Title: Arabidopsis thaliana LHCB4.1 (Chlorophyll a-b binding protein CP29.1, chloroplastic) [Q07473]

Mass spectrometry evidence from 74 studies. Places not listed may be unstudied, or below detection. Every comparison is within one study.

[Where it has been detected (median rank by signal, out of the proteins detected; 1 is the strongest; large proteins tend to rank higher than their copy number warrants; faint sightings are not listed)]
- rosette | no. 34 of 3800 (3 studies, 12 to 110)
- whole plant | no. 48 of 4600 (5 studies, 16 to 980)
- shoot | no. 45 of 4100 (6 studies, 23 to 120)
- leaf | no. 37 of 2600 (14 studies, middle half 23 to 250)
- seedling (Arabidopsis thaliana with Actinacidiphila bryophytorum) | no. 42 of 2400 (1 study)
- seedling (Arabidopsis thaliana with Actinacidiphila cocklensis) | no. 43 of 2400 (1 study)
- seedling | no. 80 of 3500 (18 studies, middle half 50 to 200)
- leaf trichomes | no. 140 of 940 (1 study)
- leaf epidermis (Arabidopsis thaliana with Fusarium graminearum) | no. 330 of 3600 (1 study)
- leaf epidermis | no. 380 of 3700 (1 study)
- embryo | no. 690 of 1900 (1 study)
- root | no. 1300 of 5700 (4 studies, 440 to 1600)
- dry seed | no. 900 of 2800 (1 study)
- phyllosphere (Methylobacterium extorquens with Arabidopsis thaliana) | no. 830 of 2200 (1 study)
- seed | no. 2200 of 7800 (1 study)
- mature pollen | no. 1500 of 3700 (1 study)
- cultured cells | no. 1400 of 2800 (1 study)

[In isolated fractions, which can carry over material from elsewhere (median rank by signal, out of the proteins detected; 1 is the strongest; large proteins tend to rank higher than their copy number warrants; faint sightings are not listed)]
- leaf, thylakoid BN-PAGE band 2 | no. 2 of 440 (1 study)
- shoot, thylakoids | no. 10 of 2600 (1 study)
- leaf, thylakoid BN-PAGE band 1 | no. 5 of 460 (1 study)
- chloroplasts | no. 18 of 2000 (2 studies, 16 to 21)
- thylakoid, grana | no. 7 of 240 (1 study)
- leaf, thylakoid BN-PAGE band 3 | no. 10 of 380 (1 study)
- leaf, chloroplasts | no. 25 of 1400 (1 study)
- leaf, thylakoid membranes | no. 23 of 1100 (3 studies, 9 to 28)
- leaf nuclei, nuclear extract | no. 62 of 1600 (1 study)
- thylakoid, stroma lamellae | no. 33 of 410 (1 study)
- inflorescence, nuclei-enriched extract | no. 160 of 3200 (1 study)
- leaf, plasmodesmata | no. 36 of 150 (1 study)
- leaf, Golgi apparatus | no. 90 of 730 (1 study)
- root, plasma membrane | no. 280 of 4800 (1 study)
- hypocotyl, membranes | no. 230 of 910 (1 study)
- leaf, cell wall | no. 400 of 2300 (1 study)
- leaf, membranes | no. 420 of 2000 (2 studies, 380 to 460)

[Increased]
- YFP-AFP2 overexpression vs dwa1 dwa2 double mutant, both in dwa1 dwa2 background, in dry seeds of Arabidopsis thaliana: 11-fold (n=3)
- imbibed (48 h) vs after-ripened seeds, monosomal fraction, in seeds of Arabidopsis thaliana accession Col-0: 5.3-fold (n=3)
- 24 h white light vs 0 h (etiolated), in whole seedlings of Arabidopsis thaliana Col-0 grown 3 days in the dark: 7.9-fold (n=3)
- 48 h white light vs 0 h (etiolated), in whole seedlings of Arabidopsis thaliana Col-0 grown 3 days in the dark: 22-fold (n=3)
- 72 h white light vs 0 h (etiolated), in whole seedlings of Arabidopsis thaliana Col-0 grown 3 days in the dark: 29-fold (n=3)
- 96 h white light vs 0 h (etiolated), in whole seedlings of Arabidopsis thaliana Col-0 grown 3 days in the dark: 34-fold (n=3)
- light-grown vs dark-grown, in Arabidopsis thaliana cell suspension cultures: quantified only in light (n=4)

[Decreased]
- iron deficiency vs control, in rosette leaves of hydroponically grown Arabidopsis thaliana Col-0 plants: 1.7-fold (n=4)
- simultaneous copper and iron deficiency vs control, in rosette leaves of hydroponically grown Arabidopsis thaliana Col-0 plants: 1.8-fold (n=4)
- gnat7 knockout vs wild type, in rosette leaves of 7-week-old Arabidopsis thaliana Col-0 plants grown in short days: 1.6-fold (n=4)
- Cvi-0 vs Col-0, imbibed seeds, polysomal fraction, in seeds of Arabidopsis thaliana accession Cvi-0 vs seeds of Arabidopsis thaliana accession Col-0: 6.1-fold (n=3)
- gun1-101 clpc1 double mutant (20 days) vs wild type (11 days), in seedlings of Arabidopsis thaliana Col-0: 2.4-fold (n=3)
- bpg2 mutant with heterozygous uS10c deletion vs wild type, in 3-day-old Arabidopsis thaliana seedlings: 3.6-fold (n=3)
- lincomycin vs untreated, in Col-0, in 6-day-old Arabidopsis thaliana Col-0 seedlings: 310-fold (n=3)
- lincomycin vs untreated, in gun1-102 mutant, in 6-day-old Arabidopsis thaliana gun1-102 mutant seedlings: 250-fold (n=3)
- var1-1 mutant vs wild type, under cold stress at 12 °C, in whole Arabidopsis thaliana plants: 48-fold (n=3)
- proUBQ10::sfGFP-MfnG (OMY-producing) vs wild type, in shoots of 14-day-old Arabidopsis thaliana seedlings grown on MS Gelzan plates: 1.9-fold (n=3)
- carbon starvation vs control with carbon, in Arabidopsis thaliana Col-0 plants: 2.2-fold (n=4)
- nitrogen starvation vs control with nitrogen, in Arabidopsis thaliana Col-0 plants: 2.4-fold (n=4)
- carbon starvation vs control with carbon, in atg5 knockout, in Arabidopsis thaliana plants: 6.3-fold (n=4)
- carbon starvation vs control with carbon, in atg7 knockout, in Arabidopsis thaliana plants: 8.3-fold (n=4)
- carbon starvation vs control with carbon, in atg8 nine-gene mutant, in Arabidopsis thaliana plants: 11-fold (n=4)

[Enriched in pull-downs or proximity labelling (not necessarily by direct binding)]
- K48-linked tetraubiquitin pull-down vs monoubiquitin, in pull-downs from leaves of four-week-old Arabidopsis thaliana plants 24 h after spraying with 0.5 mM salicylic acid: quantified only in K48 chains (n=3)
- SWP73B-YFP pull-down vs YFP-only control, in anti-GFP pull-downs from three-week-old Arabidopsis thaliana plants: 3.1-fold (n=6)

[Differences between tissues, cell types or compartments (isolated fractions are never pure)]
- purified trichomes vs trichome-depleted leaf, in Arabidopsis thaliana: 28-fold lower (n=4)